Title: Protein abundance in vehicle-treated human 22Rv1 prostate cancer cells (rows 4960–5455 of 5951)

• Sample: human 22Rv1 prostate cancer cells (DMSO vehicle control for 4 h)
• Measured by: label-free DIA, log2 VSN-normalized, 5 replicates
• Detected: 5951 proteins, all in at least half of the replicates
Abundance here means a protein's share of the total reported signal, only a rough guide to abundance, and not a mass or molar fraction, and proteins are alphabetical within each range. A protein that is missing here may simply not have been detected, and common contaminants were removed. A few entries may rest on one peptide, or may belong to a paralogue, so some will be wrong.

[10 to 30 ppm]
symbol,description
ABHD5,1-acylglycerol-3-phosphate O-acyltransferase ABHD5
ABL1,Tyrosine-protein kinase ABL1
ACOT13,Acyl-coenzyme A thioesterase 13
ACSF3,"Malonate--CoA ligase ACSF3, mitochondrial"
ACTA1,"Actin, alpha skeletal muscle"
ACTR5,Actin-related protein 5
ADGRE5,Adhesion G protein-coupled receptor E5
AKAP13,A-kinase anchor protein 13
AKAP9,A-kinase anchor protein 9
ALAS1,"5-aminolevulinate synthase, non-specific, mitochondrial"
ALG6,"Dolichyl pyrophosphate Man9GlcNAc2 alpha-1,3-glucosyltransferase"
ALKBH7,"Alpha-ketoglutarate-dependent dioxygenase alkB homolog 7, mitochondrial"
AMBRA1,Activating molecule in BECN1-regulated autophagy protein 1
AMOT,Angiomotin
ANAPC16,Anaphase-promoting complex subunit 16
ANAPC4,Anaphase-promoting complex subunit 4
ANK2,Ankyrin-2
ANKRD13A,Ankyrin repeat domain-containing protein 13A
ANXA2R,Annexin-2 receptor
AP1S3,AP-1 complex subunit sigma-3
AP5B1,AP-5 complex subunit beta-1
APLP2,Amyloid beta precursor like protein 2
ARHGAP18,Rho GTPase-activating protein 18
ARL14EP,ARL14 effector protein
ARMC9,LisH domain-containing protein ARMC9
ARRB1,Beta-arrestin-1
ASB9,Ankyrin repeat and SOCS box protein 9
ASCC2,Activating signal cointegrator 1 complex subunit 2
ATAT1,Alpha-tubulin N-acetyltransferase 1
ATG101,Autophagy-related protein 101
ATG5,Autophagy protein 5
ATN1,Atrophin-1
ATP2B4,Plasma membrane calcium-transporting ATPase 4
ATP6V0C,V-type proton ATPase 16 kDa proteolipid subunit c
BANP,Protein BANP
BCAP29,B-cell receptor-associated protein 29
BECN1,Beclin-1
BICD2,Protein bicaudal D homolog 2
BLOC1S3,Biogenesis of lysosome-related organelles complex 1 subunit 3
BRD9,Bromodomain-containing protein 9
BUD23,18S rRNA (guanine-N(7))-methyltransferase
C11orf54,Ester hydrolase C11orf54
C11orf68,UPF0696 protein C11orf68
C1orf174,UPF0688 protein C1orf174
C1orf198,Uncharacterized protein C1orf198
C1orf43,Protein C1orf43
C2CD2L,Phospholipid transfer protein C2CD2L
C6orf136,Uncharacterized protein C6orf136
C6orf47,Uncharacterized protein C6orf47
C9orf72,Guanine nucleotide exchange factor C9orf72
C9orf78,Splicing factor C9orf78
CAB39L,Calcium-binding protein 39-like
CALCOCO2,Calcium-binding and coiled-coil domain-containing protein 2
CAMK4,Calcium/calmodulin-dependent protein kinase type IV
CAPN2,Calpain-2 catalytic subunit
CAPN9,Calpain-9
CBR3,Carbonyl reductase [NADPH] 3
CCM2,Cerebral cavernous malformations 2 protein
CD81,CD81 antigen
CDC16,Cell division cycle protein 16 homolog
CDC20,Cell division cycle protein 20 homolog
CDCA2,Cell division cycle-associated protein 2
CDCA5,Sororin
CDK13,Cyclin-dependent kinase 13
CDK5RAP1,Mitochondrial tRNA methylthiotransferase CDK5RAP1
CDKN2A,Cyclin-dependent kinase inhibitor 2A
CDT1,DNA replication factor Cdt1
CDYL,Chromodomain Y-like protein
CENPV,Centromere protein V
CENPX,Centromere protein X
CEP170B,Centrosomal protein of 170 kDa protein B
CEP41,Centrosomal protein of 41 kDa
CEP76,Centrosomal protein of 76 kDa
CEP85,Centrosomal protein of 85 kDa
CETN2,Centrin-2
CHD5,Chromodomain-helicase-DNA-binding protein 5
CHMP1A,Charged multivesicular body protein 1a
CHPF,Chondroitin sulfate synthase 2
CIP2A,Protein CIP2A
CLASP2,CLIP-associating protein 2
CLCN2,Chloride channel protein 2
CLCN7,H(+)/Cl(-) exchange transporter 7
CLIP2,CAP-Gly domain-containing linker protein 2
CLN6,Ceroid-lipofuscinosis neuronal protein 6
COA6,Cytochrome c oxidase assembly factor 6 homolog
COBLL1,Cordon-bleu protein-like 1
COP1,E3 ubiquitin-protein ligase COP1
COQ10B,"Coenzyme Q-binding protein COQ10 homolog B, mitochondrial"
CORO1A,Coronin-1A
COTL1,Coactosin-like protein
COX11,"Cytochrome c oxidase assembly protein COX11, mitochondrial"
CRTC2,CREB-regulated transcription coactivator 2
CRY1/CRY2,Cryptochrome-1
CTNNAL1,Alpha-catulin
CTU1,Cytoplasmic tRNA 2-thiolation protein 1
CYB561,Transmembrane ascorbate-dependent reductase CYB561
CYFIP2,Cytoplasmic FMR1-interacting protein 2
CYP1A2,Cytochrome P450 1A2
CYTH1/CYTH2,Cytohesin-1
DCAF10,DDB1- and CUL4-associated factor 10
DCAF16,DDB1- and CUL4-associated factor 16
DCTN5,Dynactin subunit 5
DDHD2,Triacylglycerol hydrolase DDHD2
DDX12P,Putative ATP-dependent DNA helicase DDX12
DENND10P1/DENND10,Putative DENN domain-containing protein 10 B
DENND6A,Protein DENND6A
DFFB,DNA fragmentation factor subunit beta
DHX34,Probable ATP-dependent RNA helicase DHX34
DHX35,Probable ATP-dependent RNA helicase DHX35
DIS3L,DIS3-like exonuclease 1
DLGAP4,Disks large-associated protein 4
DNAAF10,Dynein axonemal assembly factor 10
DNAJC16,DnaJ homolog subfamily C member 16
DNLZ,DNL-type zinc finger protein
DPH6,Diphthine--ammonia ligase
DSN1,Kinetochore-associated protein DSN1 homolog
DST,Dystonin
DTNBP1,Dysbindin
ECT2,Protein ECT2
EHBP1,EH domain-binding protein 1
EI24,Etoposide-induced protein 2.4 homolog
ELF1,ETS-related transcription factor Elf-1
ELOVL2,Very long chain fatty acid elongase 2
ELOVL7,Very long chain fatty acid elongase 7
EPB41L4B,Band 4.1-like protein 4B
EPN2,Epsin-2
ESCO2,N-acetyltransferase ESCO2
ETFRF1,Electron transfer flavoprotein regulatory factor 1
ETNK1,Ethanolamine kinase 1
ETV3,ETS translocation variant 3
EXOG,"Nuclease EXOG, mitochondrial"
FAM133B,Protein FAM133B
FAM204A,Protein FAM204A
FAM219B,Protein FAM219B
FAM83D,Protein FAM83D
FAM83H,Protein FAM83H
FANCA,Fanconi anemia group A protein
FCGR1A/FCGR1BP,High affinity immunoglobulin gamma Fc receptor I
FGFR1OP2,FGFR1 oncogene partner 2
FIRRM,FIGNL1-interacting regulator of recombination and mitosis
FOXA1,Hepatocyte nuclear factor 3-alpha
FOXJ3,Forkhead box protein J3
FSAF1,40S small subunit processome assembly factor 1
G6PC3,Glucose-6-phosphatase 3
GALNT3,Polypeptide N-acetylgalactosaminyltransferase 3
GATAD1,GATA zinc finger domain-containing protein 1
GBA2,Non-lysosomal glucosylceramidase
GCC1,GRIP and coiled-coil domain-containing protein 1
GCC2,GRIP and coiled-coil domain-containing protein 2
GDPD1,Lysophospholipase D GDPD1
GDPGP1,GDP-D-glucose phosphorylase 1
GFM2,"Ribosome-releasing factor 2, mitochondrial"
GGA2,ADP-ribosylation factor-binding protein GGA2
GGT7,Glutathione hydrolase 7
GIT2,ARF GTPase-activating protein GIT2
GNPDA2,Glucosamine-6-phosphate deaminase 2
GORASP1,Golgi reassembly-stacking protein 1
GOSR2,Golgi SNAP receptor complex member 2
GPX7,Glutathione peroxidase 7
GSTM2,Glutathione S-transferase Mu 2
GTF2H1,General transcription factor IIH subunit 1
GXYLT1,Glucoside xylosyltransferase 1
H6PD,GDH/6PGL endoplasmic bifunctional protein
HAUS2,HAUS augmin-like complex subunit 2
HAUS7,HAUS augmin-like complex subunit 7
HCFC2,Host cell factor 2
HDHD3,Haloacid dehalogenase-like hydrolase domain-containing protein 3
HJURP,Holliday junction recognition protein
HMG20A,High mobility group protein 20A
HMGCR,3-hydroxy-3-methylglutaryl-coenzyme A reductase
HOMER1,Homer protein homolog 1
HPS3,BLOC-2 complex member HPS3
HSF1,Heat shock factor protein 1
HSP90AA2P,Heat shock protein HSP 90-alpha A2
HSPA7,Putative heat shock 70 kDa protein 7
IFT22,Intraflagellar transport protein 22 homolog
IKBKB,Inhibitor of nuclear factor kappa-B kinase subunit beta
ING4,Inhibitor of growth protein 4
ING5,Inhibitor of growth protein 5
INO80C,INO80 complex subunit C
INPP5B,"Type II inositol 1,4,5-trisphosphate 5-phosphatase"
INTS8,Integrator complex subunit 8
IPO13,Importin-13
IQGAP2,Ras GTPase-activating-like protein IQGAP2
IRF2BPL,Probable E3 ubiquitin-protein ligase IRF2BPL
ITCH,E3 ubiquitin-protein ligase Itchy homolog
ITFG1,T-cell immunomodulatory protein
ITM2B,Integral membrane protein 2B
JUNB,Transcription factor JunB
KAT8,Histone acetyltransferase KAT8
KCTD1,BTB/POZ domain-containing protein KCTD1
KCTD3,BTB/POZ domain-containing protein KCTD3
KCTD5,BTB/POZ domain-containing protein KCTD5
KIAA0319L,Dyslexia-associated protein KIAA0319-like protein
KIAA1191,Putative monooxygenase p33MONOX
KIDINS220,Kinase D-interacting substrate of 220 kDa
KIF3B,Kinesin-like protein KIF3B
KLC4,Kinesin light chain 4
KPTN,KICSTOR complex protein kaptin
KRTCAP3,Keratinocyte-associated protein 3
KTI12,Protein KTI12 homolog
LAGE3,EKC/KEOPS complex subunit LAGE3
LDLR,Low-density lipoprotein receptor
LENG1,Leukocyte receptor cluster member 1
LENG8,Leukocyte receptor cluster member 8
LIPA,Lysosomal acid lipase/cholesteryl ester hydrolase
LMBRD2,G-protein coupled receptor-associated protein LMBRD2
LRCH4,Leucine-rich repeat and calponin homology domain-containing protein 4
LRRC1,Leucine-rich repeat-containing protein 1
LYRM2,LYR motif-containing protein 2
MAGED1,Melanoma-associated antigen D1
MAGI1,"Membrane-associated guanylate kinase, WW and PDZ domain-containing protein 1"
MANEA,"Glycoprotein endo-alpha-1,2-mannosidase"
MAP3K6,Mitogen-activated protein kinase kinase kinase 6
MAP7D1,MAP7 domain-containing protein 1
MAPK7,Mitogen-activated protein kinase 7
MAPRE2,Microtubule-associated protein RP/EB family member 2
MAU2,MAU2 chromatid cohesion factor homolog
MCFD2,Multiple coagulation factor deficiency protein 2
MCM3AP,Germinal-center associated nuclear protein
MECP2,Methyl-CpG-binding protein 2
MED30,Mediator of RNA polymerase II transcription subunit 30
MEST,Mesoderm-specific transcript homolog protein
METTL1,tRNA (guanine-N(7)-)-methyltransferase
METTL15,12S rRNA N(4)-cytidine methyltransferase METTL15
MGAT5,"Alpha-1,6-mannosylglycoprotein 6-beta-N-acetylglucosaminyltransferase A"
MICU1,"Calcium uptake protein 1, mitochondrial"
MIGA2,Mitoguardin 2
MKLN1,Muskelin
MLLT1,Protein ENL
MMP24OS,Protein MMP24OS
MPLKIP,M-phase-specific PLK1-interacting protein
MPP7,MAGUK p55 subfamily member 7
MPZL2,Myelin protein zero-like protein 2
MSH2,DNA mismatch repair protein Msh2
MTFR1L,Mitochondrial fission regulator 1-like
MTRR,Methionine synthase reductase
MYADM,Myeloid-associated differentiation marker
MYCBP2,E3 ubiquitin-protein ligase MYCBP2
MYO5A,Unconventional myosin-Va
MYO5C,Unconventional myosin-Vc
MYO9B,Unconventional myosin-IXb
NAB2,NGFI-A-binding protein 2
NCOA2,Nuclear receptor coactivator 2
NCS1,Neuronal calcium sensor 1
NEB,Nebulin
NEIL2,Endonuclease 8-like 2
NFRKB,Nuclear factor related to kappa-B-binding protein
NIBAN1,Protein Niban 1
NIPBL,Nipped-B-like protein
NME7,Nucleoside diphosphate kinase homolog 7
NPDC1,Neural proliferation differentiation and control protein 1
NPEPL1,Probable aminopeptidase NPEPL1
NRDE2,Nuclear exosome regulator NRDE2
NSD3,Histone-lysine N-methyltransferase NSD3
NSMCE1,Non-structural maintenance of chromosomes element 1 homolog
NUDT15,Nucleotide triphosphate diphosphatase NUDT15
NUF2,Kinetochore protein Nuf2
NUFIP1,FMR1-interacting protein NUFIP1
NUP42,Nucleoporin NUP42
OFD1,Centriole and centriolar satellite protein OFD1
OGDHL,"2-oxoglutarate dehydrogenase-like, mitochondrial"
ORMDL1,ORM1-like protein 1
P3H1,Prolyl 3-hydroxylase 1
P4HA2,Prolyl 4-hydroxylase subunit alpha-2
PAG1,Phosphoprotein associated with glycosphingolipid-enriched microdomains 1
PALM,Paralemmin-1
PAM16,Mitochondrial import inner membrane translocase subunit TIM16
PARD6A,Partitioning defective 6 homolog alpha
PARD6B,Partitioning defective 6 homolog beta
PARP4,Protein mono-ADP-ribosyltransferase PARP4
PAXIP1,PAX-interacting protein 1
PCCA,"Propionyl-CoA carboxylase alpha chain, mitochondrial"
PCIF1,mRNA (2'-O-methyladenosine-N(6)-)-methyltransferase
PDRG1,p53 and DNA damage-regulated protein 1
PEG10,Retrotransposon-derived protein PEG10
PERP,p53 apoptosis effector related to PMP-22
PEX16,Peroxisomal membrane protein PEX16
PFKFB3,"6-phosphofructo-2-kinase/fructose-2,6-bisphosphatase 3"
PGPEP1L,Pyroglutamyl-peptidase 1-like protein
PHC2,Polyhomeotic-like protein 2
PHC3,Polyhomeotic-like protein 3
PI4KA,Phosphatidylinositol 4-kinase alpha
PIAS4,E3 SUMO-protein ligase PIAS4
PIEZO1,Piezo-type mechanosensitive ion channel component 1
PIGBOS1,Protein PIGBOS1
PIGO,"GPI ethanolamine phosphate transferase 3, catalytic subunit"
PIK3CB,"Phosphatidylinositol 4,5-bisphosphate 3-kinase catalytic subunit beta isoform"
PINX1,PIN2/TERF1-interacting telomerase inhibitor 1
PISD,"Phosphatidylserine decarboxylase proenzyme, mitochondrial"
PKP4,Plakophilin-4
PLA2G7,Platelet-activating factor acetylhydrolase
PLEKHA5,Pleckstrin homology domain-containing family A member 5
PLEKHF2,Pleckstrin homology domain-containing family F member 2
PLOD2,"Procollagen-lysine,2-oxoglutarate 5-dioxygenase 2"
PM20D2,Xaa-Arg dipeptidase
PMM1,Phosphomannomutase 1
PNPLA4,Patatin-like phospholipase domain-containing protein 4
PODXL2,Podocalyxin-like protein 2
POLR2J/POLR2J2/POLR2J3,DNA-directed RNA polymerase II subunit RPB11-a
POMP,Proteasome maturation protein
PPM1B,Protein phosphatase 1B
PRDM10,PR domain zinc finger protein 10
PRKAB1,5'-AMP-activated protein kinase subunit beta-1
PRKRIP1,PRKR-interacting protein 1
PRMT7,Protein arginine N-methyltransferase 7
PRNP,Major prion protein
PROM2,Prominin-2
PRR12,Proline-rich protein 12
PSMC3IP,Homologous-pairing protein 2 homolog
PTPN3,Tyrosine-protein phosphatase non-receptor type 3
PTS,6-pyruvoyl tetrahydrobiopterin synthase
PUDP,Pseudouridine-5'-phosphatase
PUSL1,tRNA pseudouridine synthase-like 1
QSOX1,Sulfhydryl oxidase 1
RAB39B,Ras-related protein Rab-39B
RABL6,Rab-like protein 6
RAD51C,DNA repair protein RAD51 homolog 3
RAF1,RAF proto-oncogene serine/threonine-protein kinase
RAPGEF6,Rap guanine nucleotide exchange factor 6
RASSF8,Ras association domain-containing protein 8
RBKS,Ribokinase
RBM4B,RNA-binding protein 4B
RBPJ,Recombining binding protein suppressor of hairless
RBPMS2/RBPMS,RNA-binding protein with multiple splicing 2
RCOR3,REST corepressor 3
RETSAT,"All-trans-retinol 13,14-reductase"
RGS10,Regulator of G-protein signaling 10
RHBDD1,Rhomboid-related protein 4
RIC8B,Chaperone Ric-8B
RIDA,2-iminobutanoate/2-iminopropanoate deaminase
RNASEL,2-5A-dependent ribonuclease
RNF123,E3 ubiquitin-protein ligase RNF123
RNF126,E3 ubiquitin-protein ligase RNF126
RNF170,E3 ubiquitin-protein ligase RNF170
RNF214,RING finger protein 214
RNF6,E3 ubiquitin-protein ligase RNF6
RP2,Protein XRP2
RPL36A,Large ribosomal subunit protein eL42
RPL36AL,Ribosomal protein eL42-like
RPS29,Small ribosomal subunit protein uS14
RPS6KA5,Ribosomal protein S6 kinase alpha-5
RSAD1,"Radical S-adenosyl methionine domain-containing protein 1, mitochondrial"
S100A6,Protein S100-A6
SAP18,Histone deacetylase complex subunit SAP18
SAPCD2,Suppressor APC domain-containing protein 2
SCARB1,Scavenger receptor class B member 1
SDHAF3,"Succinate dehydrogenase assembly factor 3, mitochondrial"
SERINC1,Serine incorporator 1
SERPINB8,Serpin B8
SETDB1,Histone-lysine N-methyltransferase SETDB1
SGSM3,Small G protein signaling modulator 3
SHROOM1,Protein Shroom1
SIK3,Serine/threonine-protein kinase SIK3
SKA3,Spindle and kinetochore-associated protein 3
SKIC2,Superkiller complex protein 2
SKP2,S-phase kinase-associated protein 2
SLC12A7,Solute carrier family 12 member 7
SLC19A1,Reduced folate transporter
SLC1A3,Excitatory amino acid transporter 1
SLC25A17,Peroxisomal membrane protein PMP34
SLC25A21,Mitochondrial 2-oxodicarboxylate carrier
SLC25A25,Mitochondrial adenyl nucleotide antiporter SLC25A25
SLC25A26,Mitochondrial S-adenosylmethionine carrier protein
SLC25A32,Solute carrier family 25 member 32
SLC25A46,Mitochondrial outer membrane protein SLC25A46
SLC26A2,Sulfate transporter
SLC35F2,Solute carrier family 35 member F2
SLC39A1,Zinc transporter ZIP1
SLC39A10,Zinc transporter ZIP10
SLC39A6,Zinc transporter ZIP6
SLC7A11,Cystine/glutamate transporter
SLC9A6,Sodium/hydrogen exchanger 6
SLITRK5,SLIT and NTRK-like protein 5
SMARCAD1,SWI/SNF-related matrix-associated actin-dependent regulator of chromatin subfamily A containing DEAD/H box 1
SMG1,Serine/threonine-protein kinase SMG1
SMG5,Nonsense-mediated mRNA decay factor SMG5
SMG8,Nonsense-mediated mRNA decay factor SMG8
SMPD2,Sphingomyelin phosphodiesterase 2
SMTN,Smoothelin
SMYD5,Protein-lysine N-trimethyltransferase SMYD5
SNAP47,Synaptosomal-associated protein 47
SNIP1,Smad nuclear-interacting protein 1
SNX7,Sorting nexin-7
SOX9,Transcription factor SOX-9
SP2,Transcription factor Sp2
SPAST,Spastin
SPEM2,Uncharacterized protein SPEM2
SPEN,Msx2-interacting protein
SPG7,Mitochondrial inner membrane m-AAA protease component paraplegin
SPIN2B,Spindlin-2B
SPPL2C,Signal peptide peptidase-like 2C
SRCAP,Helicase SRCAP
STAM2,Signal transducing adapter molecule 2
STARD7,"StAR-related lipid transfer protein 7, mitochondrial"
STK38,Serine/threonine-protein kinase 38
STK38L,Serine/threonine-protein kinase 38-like
SULF2,Extracellular sulfatase Sulf-2
SURF6,Surfeit locus protein 6
SZRD1,SUZ RNA-binding domain-containing
TADA1,Transcriptional adapter 1
TAF5,Transcription initiation factor TFIID subunit 5
TAF8,Transcription initiation factor TFIID subunit 8
TATDN3,Deoxyribonuclease TATDN3
TBC1D14,TBC1 domain family member 14
TBC1D22A,TBC1 domain family member 22A
TBCEL,Tubulin-specific chaperone cofactor E-like protein
TBK1,Serine/threonine-protein kinase TBK1
TBP,TATA-box-binding protein
TCEAL3,Transcription elongation factor A protein-like 3
TCF20,Transcription factor 20
TENT4B,Terminal nucleotidyltransferase 4B
TFDP1,Transcription factor Dp-1
THADA,tRNA (32-2'-O)-methyltransferase regulator THADA
THAP4,Peroxynitrite isomerase THAP4
THG1L,Probable tRNA(His) guanylyltransferase
TLCD4,TLC domain-containing protein 4
TMED1,Transmembrane emp24 domain-containing protein 1
TMEM120B,Transmembrane protein 120B
TMEM138,Transmembrane protein 138
TMEM147,BOS complex subunit TMEM147
TMEM14B,Transmembrane protein 14B
TMEM186,Transmembrane protein 186
TMEM30A,Cell cycle control protein 50A
TMEM50B,Transmembrane protein 50B
TMEM51,Transmembrane protein 51
TMEM9,Proton-transporting V-type ATPase complex assembly regulator TMEM9
TNFAIP8,Tumor necrosis factor alpha-induced protein 8
TOPBP1,DNA topoisomerase 2-binding protein 1
TPCN1,Two pore channel protein 1
TRIO,Triple functional domain protein
TRIR,Telomerase RNA component interacting RNase
TRNAU1AP,tRNA selenocysteine 1-associated protein 1
TRPT1,tRNA 2'-phosphotransferase 1
TSC2,Tuberin
TSPYL1,Testis-specific Y-encoded-like protein 1
TTI2,TELO2-interacting protein 2
TUBB4A,Tubulin beta-4A chain
TUBE1,Tubulin epsilon chain
TUSC2,Tumor suppressor candidate 2
TWNK,Twinkle mtDNA helicase
UBE2G2,Ubiquitin-conjugating enzyme E2 G2
UBR2,E3 ubiquitin-protein ligase UBR2
UBXN4,UBX domain-containing protein 4
UBXN8,UBX domain-containing protein 8
ULK3,Serine/threonine-protein kinase ULK3
UPF3B,Regulator of nonsense transcripts 3B
UQCC4,Ubiquinol-cytochrome c reductase complex assembly factor 4
USP33,Ubiquitin carboxyl-terminal hydrolase 33
USP36,Ubiquitin carboxyl-terminal hydrolase 36
UVSSA,UV-stimulated scaffold protein A
VGLL4,Transcription cofactor vestigial-like protein 4
VPS41,Vacuolar protein sorting-associated protein 41 homolog
WASHC3,WASH complex subunit 3
WDR4,tRNA (guanine-N(7)-)-methyltransferase non-catalytic subunit WDR4
WDR45,WD repeat domain phosphoinositide-interacting protein 4
WDR45B,WD repeat domain phosphoinositide-interacting protein 3
WDR7,WD repeat-containing protein 7
WDR91,WD repeat-containing protein 91
WDTC1,WD and tetratricopeptide repeats protein 1
WEE1,Wee1-like protein kinase
WFS1,Wolframin
WHR1,Winged helix repair factor 1
WIF1,Wnt inhibitory factor 1
WIPF2,WAS/WASL-interacting protein family member 2
WRAP53,Telomerase Cajal body protein 1
WRN,Bifunctional 3'-5' exonuclease/ATP-dependent helicase WRN
WWP2,NEDD4-like E3 ubiquitin-protein ligase WWP2
YAF2,YY1-associated factor 2
YBX2,Y-box-binding protein 2
ZBTB11,Zinc finger and BTB domain-containing protein 11
ZBTB21,Zinc finger and BTB domain-containing protein 21
ZC2HC1A,Zinc finger C2HC domain-containing protein 1A
ZC3H7B,Zinc finger CCCH domain-containing protein 7B
ZCCHC17,Zinc finger CCHC domain-containing protein 17
ZDHHC13,Palmitoyltransferase ZDHHC13
ZDHHC17,Palmitoyltransferase ZDHHC17
ZDHHC5,Palmitoyltransferase ZDHHC5
ZFAND6,AN1-type zinc finger protein 6
ZMYM3,Zinc finger MYM-type protein 3
ZNF219,Zinc finger protein 219
ZNF318,Zinc finger protein 318
ZNF48,Zinc finger protein 48
ZNFX1,NFX1-type zinc finger-containing protein 1

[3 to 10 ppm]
gene name,protein name
ACBD6,Acyl-CoA-binding domain-containing protein 6
ARNT,Aryl hydrocarbon receptor nuclear translocator
CAMK1,Calcium/calmodulin-dependent protein kinase type 1
DUSP12,Dual specificity protein phosphatase 12
GEN1,Flap endonuclease GEN homolog 1
INSR,Insulin receptor
MMS22L,Protein MMS22-like
POLR3G,DNA-directed RNA polymerase III subunit RPC7
PXN,Paxillin
SPTY2D1,Protein SPT2 homolog
VPS37C,Vacuolar protein sorting-associated protein 37C
WDR89,WD repeat-containing protein 89